# adh4 (Alcohol dehydrogenase 4) in Schizosaccharomyces pombe

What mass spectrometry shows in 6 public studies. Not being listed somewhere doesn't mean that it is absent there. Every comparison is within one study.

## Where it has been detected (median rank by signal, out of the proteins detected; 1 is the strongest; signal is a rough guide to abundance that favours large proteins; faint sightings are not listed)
cultured cells; rank 350 of 1800 (4 studies, 40 to 960)

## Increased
phosphate starvation for 12 h vs phosphate-replete medium, in culture medium of Schizosaccharomyces pombe cells grown in defined synthetic medium for 12 h: 1.6x (n=3)

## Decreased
phosphate-free medium for 4 h vs before starvation, in Schizosaccharomyces pombe whole-cell lysates: 1.3x
phosphate-free medium for 8 h vs before starvation, in Schizosaccharomyces pombe whole-cell lysates: 1.7x
phosphate-free medium for 12 h vs before starvation, in Schizosaccharomyces pombe whole-cell lysates: 1.8x
phosphate-free medium for 24 h vs before starvation, in Schizosaccharomyces pombe whole-cell lysates: 2.3x